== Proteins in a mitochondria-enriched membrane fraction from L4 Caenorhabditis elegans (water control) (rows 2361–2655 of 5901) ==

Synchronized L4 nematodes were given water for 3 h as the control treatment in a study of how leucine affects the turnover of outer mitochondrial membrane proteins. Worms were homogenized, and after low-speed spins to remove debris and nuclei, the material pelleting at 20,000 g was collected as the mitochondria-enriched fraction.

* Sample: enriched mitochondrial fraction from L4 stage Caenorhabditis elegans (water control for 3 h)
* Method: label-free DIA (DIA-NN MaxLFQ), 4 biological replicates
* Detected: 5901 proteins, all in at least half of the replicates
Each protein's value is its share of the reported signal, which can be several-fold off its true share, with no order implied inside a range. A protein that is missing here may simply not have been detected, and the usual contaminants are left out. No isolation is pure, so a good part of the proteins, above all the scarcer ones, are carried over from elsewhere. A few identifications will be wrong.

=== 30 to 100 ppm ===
* Double-stranded RNA-specific adenosine deaminase adr-2 (adr-2)
* Transcription initiation factor IIF subunit alpha (C01F1.1)
* NAD(P)-bd_dom domain-containing protein (C01F1.3a)
* C03B1.14
* Cation_ATPase_N domain-containing protein (C09H5.2a)
* Na_Ca_ex domain-containing protein (C10G8.5a)
* Glucuronosyltransferase (C10H11.4)
* C17C3.1a
* RING-type domain-containing protein (C18B12.4)
* KH domain-containing protein (C23H3.3b)
* C26B9.5
* Saposin B-type domain-containing protein (C28C12.5)
* Semialdhyde_dh domain-containing protein (C33F10.14)
* C33H5.10
* C34G6.2
* 60S ribosome subunit biogenesis protein NIP7 homolog (C43E11.9)
* Cysteine and histidine-rich domain-containing protein 1 (chp-1)
* CTD nuclear envelope phosphatase 1 homolog (cnep-1)
* Exosome complex component 10 homolog (crn-3)
* Piwi-like protein (D2030.6)
* Thioredoxin domain-containing protein (D2092.4)
* Disks large homolog 1 (dlg-1)
* Cuticle collagen dpy-10 (dpy-10)
* Exosome complex component CSL4 homolog (exos-1)
* F01G12.2b
* Glucuronosyltransferase (F10D2.2a)
* F25H5.6
* RNase_PH domain-containing protein (F31D4.1)
* ShKT domain-containing protein (F32A5.2a)
* F33D11.9b
* ER membrane protein complex subunit 6 (F33D4.7)
* glutathione S-transferase (F35E8.11)
* Arrestin_C domain-containing protein (F35F10.12)
* Galectin (F38A5.3a)
* F38H4.8a
* Ankyrin_rpt-contain_dom domain-containing protein (F40G9.17)
* F49D11.10
* acidPPc domain-containing protein (F53C3.13c)
* SAM domain-containing protein (F53F8.5)
* PHD-type domain-containing protein (F53H1.4a)
* Probable glutaryl-CoA dehydrogenase, mitochondrial (F54D5.7)
* Acyl-coenzyme A diphosphatase FITM2 (fitm-2)
* Probable glutathione S-transferase 6 (gst-6)
* H03E18.1
* H14E04.2a
* H20J04.6
* Aspartic protease 10 (hrg-7)
* Translational repressor ifet-1 (ifet-1)
* K01C8.6
* ZT_dimer domain-containing protein (K07G5.5)
* K09E2.3
* Tr-type G domain-containing protein (K10C3.5a)
* Spectrin beta chain (K11C4.3c)
* Kinesin-like protein (K11D9.1a)
* Putative bolA-like protein K11H12.1 (K11H12.1)
* Kettin homolog (ketn-1)
* Kinesin-like protein klp-12 (klp-12)
* M03C11.7
* Kinesin-like protein (M03D4.1a)
* DAO domain-containing protein (M04B2.4)
* Probable mitochondrial pyruvate carrier 1 (mpc-1)
* Nuclear cap-binding protein subunit 1 (ncbp-1)
* 26S rRNA (cytosine-C(5))-methyltransferase nsun-5 (nsun-5)
* Protein orai (orai-1)
* Probable peptidyl-glycine alpha-amidating monooxygenase pamn-1 (pamn-1)
* Protein pid-3 (pid-3)
* Peptide-N(4)-(N-acetyl-beta-glucosaminyl)asparagine amidase (png-1)
* R02D5.3
* R04F11.5
* DFDF domain-containing protein (R05D11.8)
* Thioredoxin domain-containing protein (R05H5.3)
* MYND-type domain-containing protein (R07E5.10)
* Uncharacterized protein R102.4 (R102.4)
* N-acetylglucosaminyldiphosphodolichol N-acetylglucosaminyltransferase (R10D12.12)
* BTB domain-containing protein (R10E4.1)
* R12E2.12
* SUN domain-containing protein (R12E2.2)
* Uncharacterized protein R144.12 (R144.12)
* Probable nuclear transport factor 2 (ran-4)
* DNA-directed RNA polymerases I, II, and III subunit RPABC1 (rpb-5)
* Dual specificity mitogen-activated protein kinase kinase sek-1 (sek-1)
* Systemic RNA interference defective protein 2 (sid-2)
* FACT complex subunit spt-16 (spt-16)
* Helicase ssl-1 (ssl-1)
* Signal transducing adapter molecule 1 (stam-1)
* Zinc finger CCCH domain-containing protein 14 (sut-2)
* T01D3.6a
* 39S ribosomal protein L16, mitochondrial (T04A8.11)
* VWFA domain-containing protein (T19D12.4a)
* rRNA biogenesis protein RRP36 (T22H9.1a)
* T23B12.2
* Protein MAK10 homolog (T23B12.4)
* Serine/threonine-protein kinase tousled-like 1 (tlk-1)
* HEAT repeat-containing protein 1 homolog (toe-1)
* tRNA (guanine(26)-N(2))-dimethyltransferase (trm-1)
* Thioredoxin reductase 1 (trxr-1)
* Ubiquitin-fold modifier-conjugating enzyme 1 (ufc-1)
* Uridine and thymidine phosphorylase (upp-1)
* Inositol-3-phosphate synthase (VF13D12L.1)
* W05B5.1b
* W06E11.2
* Warthog protein 4 (wrt-4)
* UBC core domain-containing protein (Y110A2AM.3a)
* MFS domain-containing protein (Y15E3A.4)
* Y18D10A.11
* Y23H5A.5c
* PlsC domain-containing protein (Y38C1AA.1a)
* TLDc domain-containing protein (Y39A3CL.4a)
* Glucuronosyltransferase (Y39G10AR.6)
* Y48C3A.10
* HECT domain-containing protein (Y48G8AL.1a)
* Protein YIPF3 (Y53C12A.3)
* Utp13 domain-containing protein (Y53C12B.1)
* Y53F4B.14a
* zf-C2HC5 domain-containing protein (Y53F4B.15)
* Y55F3AM.3a
* Erf4 domain-containing protein (Y57G11C.33a)
* UDP-N-acetylglucosamine--dolichyl-phosphate N-acetylglucosaminephosphotransferase (Y60A3A.14)
* Ground-like domain-containing protein (Y65B4BR.6a)
* Y71D11A.1a
* General transcription factor IIH subunit 4 (Y73F8A.24a)
* Ground-like domain-containing protein (Y75B8A.20)
* VASt domain-containing protein (ZC328.3a)
* alpha-1,2-Mannosidase (ZC506.1)
* Phosphatidylserine synthase (ZC506.3)
* Patatin-like phospholipase domain-containing protein ZK370.4 (ZK370.4)
* Uncharacterized protein ZK688.5 (ZK688.5)
* Zinc finger protein 593 homolog (znf-593)

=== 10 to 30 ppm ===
* Probable glycerol-3-phosphate acyltransferase, mitochondrial (acl-6)
* SUMO-activating enzyme subunit aos-1 (aos-1)
* Probable actin-related protein 2/3 complex subunit 3 (arx-5)
* B0001.1a
* Uncharacterized protein B0035.15 (B0035.15)
* NOT2_3_5 domain-containing protein (B0286.4a)
* B0513.2a
* Mitotic checkpoint protein bub-3 (bub-3)
* Bis(5'-adenosyl)-triphosphatase (C01B10.9)
* LRRCT domain-containing protein (C02C6.3a)
* Glutathione S-transferase omega (C02D5.4)
* Uncharacterized protein C03F11.3 (C03F11.3)
* Glucuronosyltransferase (C04F5.7)
* EGF-like domain-containing protein (C05D12.3a)
* C06B8.2a
* Chloride channel protein (C07H4.2)
* SHSP domain-containing protein (C09B8.6a)
* C09F9.2
* ABC transporter domain-containing protein (C10C6.5)
* C10G8.8a
* Peroxin-1 (C11H1.4a)
* C15H9.5
* ACB domain-containing protein (C18D11.2)
* UDP-glucuronosyltransferase (C23G10.6)
* Peptidase_S24 domain-containing protein (C24H11.6)
* Small monomeric GTPase (C25D7.7)
* SNF2-rel_dom domain-containing protein (C25F9.4)
* SUI1 domain-containing protein (C25H3.4)
* C26B9.3
* Protein FMC1 homolog (C29E4.12)
* C36E6.1b
* C38C6.6
* C39E9.13
* Exportin-T (C49H3.10a)
* C49H3.5a
* DnaJ homolog subfamily C member 16 (C56C10.13a)
* Caveolin-1 (cav-1)
* Epoxide hydrolase 1 (ceeh-1)
* Calponin-like protein clik-2 (clik-2)
* NADPH-dependent 3-demethoxyubiquinone 3-hydroxylase, mitochondrial (clk-1)
* Cap-specific mRNA (nucleoside-2'-O-)-methyltransferase 1 (cmtr-1)
* COP9 signalosome complex subunit 1 (csn-1)
* COP9 signalosome complex subunit 5 (csn-5)
* Cullin-2 (cul-2)
* Cytokinesis defective protein 7 (cyk-7)
* D1081.7
* D2005.5
* D2030.3
* DAZ protein 1 (daz-1)
* Protein dct-6 (dct-6)
* Probable dynactin subunit 2 (dnc-2)
* C-mannosyltransferase dpy-19 (dpy-19)
* E02H1.8
* Probable Golgi transport protein 1 (eas-1)
* Erlin (erl-1)
* Glucuronosyltransferase (F01D4.2)
* F09G2.9
* F13G3.4
* PUD1_2 domain-containing protein (F15E11.13)
* Oxidored_FMN domain-containing protein (F17A9.4)
* Vacuolar protein-sorting-associated protein 36 (F17C11.8)
* F17C8.4
* Uridine kinase (F19B6.1a)
* F22D6.6
* F26F4.4
* Putative sphingolipid delta(4)-desaturase (F33D4.4)
* F36H9.3
* Exosome complex component RRP45 (F37C12.13a)
* UDP-glucuronosyltransferase (F39G3.1)
* Cleavage and polyadenylation specificity factor subunit 5 (F43G9.5)
* Uncharacterized protein F44E2.4 (F44E2.4)
* SSD domain-containing protein (F46G10.5a)
* RNA helicase (F53H1.1a)
* Periodic tryptophan protein 2 homolog (F55F8.3)
* C-type lectin domain-containing protein (F56A4.2)
* Skp1-related protein (F56B3.12)
* RPAP1_N domain-containing protein (F56B3.4a)
* F57H12.3
* Delta(9)-fatty-acid desaturase fat-5 (fat-5)
* FIS1-related protein fis-2 (fis-2)
* TLC domain-containing protein fld-1 (fld-1)
* Golgin-84 (golg-5)
* Guanine nucleotide-binding protein subunit beta-2 (gpb-2)
* Aurora kinase (K07C11.2)
* K07F5.15
* K09B11.9a
* MFS domain-containing protein (K10H10.1)
* Leucine aminopeptidase 1 (lap-1)
* Fatty acid-binding protein homolog 7 (lbp-7)
* M02B7.4a
* Protein mac-1 (mac-1)
* Mitochondrial Rho GTPase 1 (miro-1)
* Large ribosomal subunit protein uL18m (mrpl-18)
* Large ribosomal subunit protein bL19m (mrpl-19)
* Large ribosomal subunit protein mL49 (mrpl-49)
* Transcriptional repressor NF-X1 homolog (nfx-1)
* Neuropeptide-like protein 28 (nlp-28/nlp-29/nlp-31)
* Paralyzed arrest at two-fold protein 6 (pat-6)
* Protein PAT1 homolog 1 (patr-1)
* Na(+)/H(+) exchanger protein 7 (pbo-4)
* Putative acid phosphatase 5 (pho-5)
* Protein phosphatase ppm-1.A (ppm-1.A)
* RF_PROK_I domain-containing protein (R02F2.9)
* R05H10.2
* RRM domain-containing protein (R09B3.2)
* R10H10.3
* E3 ubiquitin-protein ligase bre-1 (rfp-1)
* Putative ATP-dependent RNA helicase rha-2 (rha-2)
* 26S proteasome non-ATPase regulatory subunit 4 (rpn-10)
* RNA polymerase-associated protein RTF1 homolog (rtfo-1)
* Cohesin subunit scc-3 (scc-3)
* Exocyst complex component 4 (sec-8)
* Synaptotagmin-1 (snt-1)
* Tyrosine protein-kinase src-1 (src-1)
* SWI/SNF chromatin remodeling complex core catalytic subunit swsn-4 (swsn-4)
* Liprin-alpha (syd-2)
* L-serine ammonia-lyase (T01H8.2)
* T03D8.2
* T05F1.4
* T07F12.2
* Cytochrome P450 family (T09H2.1)
* Putative RNA polymerase II transcriptional coactivator (T13F2.2)
* T27A10.6a
* T28D9.4b
* Phospholipid-transporting ATPase tat-1 (tat-1)
* Thymosin beta (tth-1)
* Tubulin--tyrosine ligase-like protein 12 (ttll-12)
* Zinc transporter ttm-1 (ttm-1)
* Ubiquitin-fold modifier 1 (ufm-1)
* Vacuolar protein sorting-associated protein 28 homolog (vps-28)
* Carn_acyltransf domain-containing protein (W01A11.5)
* W04G3.3
* YccV-like domain-containing protein (W09G3.3)
* Enoyl-[acyl-carrier-protein] reductase, mitochondrial (W09H1.5)
* Y104H12BR.1a
* Branchpoint-bridging protein (Y116A8C.32a)
* Y11D7A.5
* Probable RNA methyltransferase Y17G7B.18 (Y17G7B.18)
* RNA helicase (Y23H5B.6a)
* Y32F6A.5a
* Y32H12A.2a
* SAM domain-containing protein (Y39C12A.1)
* Carboxypeptidase (Y40D12A.2)
* Aa_trans domain-containing protein (Y43F4B.7)
* R3H-assoc domain-containing protein (Y46G5A.18a)
* NTP_transferase domain-containing protein (Y47D9A.1a)
* Ipi1_N domain-containing protein (Y48A6C.4)
* Y48G10A.2a
* Y49E10.21a
* Fcf2 domain-containing protein (Y49F6B.2)
* Nanos-type domain-containing protein (Y53C12B.3a)
* Conserved oligomeric Golgi complex subunit 1 (Y54E10A.2)
* Y57A10A.13
* Nucleotid_trans domain-containing protein (Y57G11C.31)
* Y5F2A.2
* NAD(P)-bd_dom domain-containing protein (Y71G12B.6a)
* Serine\/threonine-protein phosphatase 2A activator (Y71H2AM.20a)
* Y73B6BL.18a
* 2Fe-2S ferredoxin-type domain-containing protein (Y73F8A.27)
* Uncharacterized protein ZC262.2 (ZC262.2)
* ZC262.8
* Uncharacterized protein ZC412.3 (ZC412.3)
* GAR domain-containing protein (ZK1151.1b)
* GAR domain-containing protein (ZK1151.1l)
* PlsC domain-containing protein (ZK40.1)
* DDB1- and CUL4-associated factor 13 (ZK430.7)
* ZK688.11